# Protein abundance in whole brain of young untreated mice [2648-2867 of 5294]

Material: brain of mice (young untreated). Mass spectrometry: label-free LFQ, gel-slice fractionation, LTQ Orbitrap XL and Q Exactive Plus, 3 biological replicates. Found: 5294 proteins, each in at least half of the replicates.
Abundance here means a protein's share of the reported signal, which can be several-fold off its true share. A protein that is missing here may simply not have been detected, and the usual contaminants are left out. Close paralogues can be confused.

rank	gene_name	accession	share (ppm)
2648	Chmp3	Q9CQ10	15
2649	Shroom2	A2ALU4	15
2650	Egfr	Q01279	15
2651	Cops7b	Q8BV13	15
2652	Mta2	Q9R190	15
2653	Jup	Q02257	15
2654	Trmt112	Q9DCG9	15
2655	Snta1	Q61234	15
2656	Tkfc	Q8VC30	15
2657	Rps6ka1	P18653	15
2658	Ech1	O35459	15
2659	Rsu1	Q01730	15
2660	Nbas	E9Q411	15
2661	Rbx1	P62878	15
2662	Nras	P08556	15
2663	Pgs1	Q8BHF7	15
2664	Pcif1	P59114	15
2665	Lgi3	Q8K406	15
2666	Arhgap39	P59281	15
2667	Nav1	Q8CH77	15
2668	Mob4	Q6PEB6	15
2669	Lrsam1	Q80ZI6	15
2670	Anxa2	P07356	15
2671	Kcna2	P63141	15
2672	Shank2	Q80Z38	15
2673	Smarca2	Q6DIC0	15
2674	Nans	Q99J77	15
2675	Ndufv3	Q8BK30	15
2676	Synj2bp	Q9D6K5	15
2677	Rbm25	B2RY56	15
2678	Lpgat1	Q91YX5	15
2679	Get4	Q9D1H7	15
2680	Itm2c	Q91VK4	15
2681	Dars2	Q8BIP0	15
2682	Gcdh	Q60759	15
2683	Arvcf	P98203	14
2684	Ttbk1	Q6PCN3	14
2685	Coq6	Q8R1S0	14
2686	Naa50	Q6PGB6	14
2687	Rab39b	Q8BHC1	14
2688	Abcd3	P55096	14
2689	Sel1l	Q9Z2G6	14
2690	Dennd4b	Q3U1Y4	14
2691	Eif2s2	Q99L45	14
2692	Gfpt1	P47856	14
2693	Fcsk	Q7TMC8	14
2694	Coq5	Q9CXI0	14
2695	Lnpk	Q7TQ95	14
2696	Rpa3	Q9CQ71	14
2697	Cdh11	P55288	14
2698	Itfg1	Q99KW9	14
2699	Iba57	Q8CAK1	14
2700	Dhdh	Q9DBB8	14
2701	Dagla	Q6WQJ1	14
2702	Cacna1b	O55017	14
2703	Kcna4	Q61423	14
2704	Jakmip3	Q5DTN8	14
2705	Lyplal1	Q3UFF7	14
2706	Trank1	Q8BV79	14
2707	Elmod1	Q3V1U8	14
2708	Gpt	Q8QZR5	14
2709	Adcyap1r1	P70205	14
2710	Ube2d2	P62838	14
2711	Kras	P32883	14
2712	Tomm22	Q9CPQ3	14
2713	Lsm3	P62311	14
2714	Abca2	P41234	14
2715	Zer1	Q80ZJ6	14
2716	Pikfyve	Q9Z1T6	14
2717	Sarm1	Q6PDS3	14
2718	Slc25a18	Q9DB41	14
2719	Gpr37l1	Q99JG2	14
2720	Asphd2	Q80VP9	14
2721	Parp14	Q2EMV9	14
2722	Sh2b1	Q91ZM2	14
2723	Eri3	Q8C460	14
2724	Ppp4r4	Q8C0Y0	14
2725	Ptpn1	P35821	14
2726	Parp1	P11103	14
2727	Adcy2	Q80TL1	14
2728	Eml4	Q3UMY5	14
2729	Shmt2	Q9CZN7	14
2730	Slc7a11	Q9WTR6	14
2731	Abcf1	Q6P542	14
2732	Clcn3	P51791	14
2733	Mtch1	Q791T5	14
2734	Fer	P70451	14
2735	Xrn2	Q9DBR1	14
2736	Cmpk2	Q3U5Q7	14
2737	Numa1	E9Q7G0	14
2738	Ermp1	Q3UVK0	14
2739	Ndufaf3	Q9JKL4	14
2740	Pick1	Q62083	13
2741	Mtmr2	Q9Z2D1	13
2742	Tmem132a	Q922P8	13
2743	Rftn2	Q8CHX7	13
2744	Apod	P51910	13
2745	Osbpl2	Q8BX94	13
2746	Tcea1	P10711	13
2747	Hnrnpr	Q8VHM5	13
2748	Mtx2	O88441	13
2749	Cdk16	Q04735	13
2750	S100a5	P63084	13
2751	Cnn3	Q9DAW9	13
2752	Rab22a	P35285	13
2753	Fam210a	Q8BGY7	13
2754	Mcrip1	Q3UGS4	13
2755	Upf2	A2AT37	13
2756	Preb	Q9WUQ2	13
2757	Katnal1	Q8K0T4	13
2758	Ntrk3	Q6VNS1	13
2759	Eif2a	Q8BJW6	13
2760	Adprs	Q8CG72	13
2761	Igsf10	Q3V1M1	13
2762	Gabrb2	P63137	13
2763	Pgap1	Q3UUQ7	13
2764	Cpne7	Q0VE82	13
2765	Hnrnpa1	P49312	13
2766	Dnal1	Q05A62	13
2767	Ero1a	Q8R180	13
2768	Rab11fip2	G3XA57	13
2769	Gnpda2	Q9CRC9	13
2770	Gramd1b	Q80TI0	13
2771	Hdac6	Q9Z2V5	13
2772	Kpna4	O35343	13
2773	Dnajb11	Q99KV1	13
2774	Commd2	Q8BXC6	13
2775	Dgkd	E9PUQ8	13
2776	Polr2b	Q8CFI7	13
2777	Supt5h	O55201	13
2778	Psme3	P61290	13
2779	Ptrh2	Q8R2Y8	13
2780	Hif1an	Q8BLR9	13
2781	Slc7a8	Q9QXW9	13
2782	Khdrbs3	Q9R226	13
2783	Prkaa1	Q5EG47	13
2784	Ndufaf4	Q9D1H6	13
2785	Clip3	B9EHT4	13
2786	Kyat3	Q71RI9	13
2787	Ube2h	P62257	13
2788	C1qc	Q02105	13
2789	Endog	O08600	13
2790	Wdr41	Q3UDP0	13
2791	Snx30	Q8CE50	13
2792	Cmtm4	Q8CJ61	13
2793	Eny2	Q9JIX0	13
2794	Dguok	Q9QX60	13
2795	Pde4d	Q01063	13
2796	Ces1c	P23953	13
2797	Skic2	Q6NZR5	13
2798	Hmgcs1	Q8JZK9	13
2799	Col1a1	P11087	13
2800	Adck1	Q9D0L4	13
2801	Supv3l1	Q80YD1	13
2802	Mx1	P09922	13
2803	Ptprf	A2A8L5	13
2804	Pdlim5	Q8CI51	13
2805	Sbds	P70122	13
2806	Sardh	Q99LB7	13
2807	Brox	Q8K2Q7	13
2808	Slc22a23	Q3UHH2	13
2809	Dcun1d1	Q9QZ73	13
2810	Hikeshi	Q9DD02	13
2811	Fam114a2	Q8VE88	13
2812	GOLGA7B	Q9D428	13
2813	Magi3	Q9EQJ9	13
2814	Pygl	Q9ET01	13
2815	Rab15	Q8K386	13
2816	Nup85	Q8R480	13
2817	Mlec	Q6ZQI3	13
2818	Rgs10	Q9CQE5	13
2819	Ppp6r1	Q7TSI3	13
2820	Dnajc19	Q9CQV7	13
2821	Pkp4	Q68FH0	13
2822	Ccdc47	Q9D024	13
2823	Slc6a3	Q61327	13
2824	Lamtor2	Q9JHS3	13
2825	Nqo1	Q64669	13
2826	Tars2	Q3UQ84	12
2827	Bltp1	A2AAE1	12
2828	Pbdc1	Q9D0B6	12
2829	Mrps34	Q9JIK9	12
2830	Grik5	Q61626	12
2831	Pcdh17	E9PXF0	12
2832	Vps36	Q91XD6	12
2833	Hsbp1	Q9CQZ1	12
2834	Dcakd	Q8BHC4	12
2835	Ppp2r5b	Q6PD28	12
2836	Cald1	E9QA15	12
2837	Hnmt	Q91VF2	12
2838	Cnnm1	Q0GA42	12
2839	Fgg	Q8VCM7	12
2840	Camk1	Q91YS8	12
2841	Acbd6	Q9D061	12
2842	Sars2	Q9JJL8	12
2843	Rbsn	Q80Y56	12
2844	Lactb	Q9EP89	12
2845	Snapin	Q9Z266	12
2846	Nsg2	P47759	12
2847	Lamp2	P17047	12
2848	Rlbp1	Q9Z275	12
2849	Hsdl2	Q2TPA8	12
2850	Mtco1	P00397	12
2851	Dnajb6	O54946	12
2852	Lamp1	P11438	12
2853	Fkbp8	O35465	12
2854	Fat3	Q8BNA6	12
2855	Chmp7	Q8R1T1	12
2856	Mtx1	P47802	12
2857	Ggct	Q9D7X8	12
2858	Nenf	Q9CQ45	12
2859	Slc4a3	P16283	12
2860	Mettl26	Q9DCS2	12
2861	Carmil2	Q3V3V9	12
2862	Mybbp1a	Q7TPV4	12
2863	Slitrk5	Q810B7	12
2864	Plcb3	P51432	12
2865	Rab23	P35288	12
2866	Shisa7	Q8C3Q5	12
2867	Ociad2	Q9D8W7	12